## Macaca fascicularis Tight junction protein 1 (TJP1)

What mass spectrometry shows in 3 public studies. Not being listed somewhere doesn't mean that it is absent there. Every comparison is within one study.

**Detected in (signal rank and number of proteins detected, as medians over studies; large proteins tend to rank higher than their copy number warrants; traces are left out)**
  spinal cord; rank 970 of 5200 (1 study)
  cerebral cortex; rank 1100 of 5300 (1 study)
  liver; rank 3000 of 4300 (1 study)

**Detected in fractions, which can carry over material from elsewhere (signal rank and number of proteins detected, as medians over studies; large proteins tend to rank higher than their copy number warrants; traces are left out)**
  cerebral cortex, synaptosomes; rank 1500 of 7900 (1 study)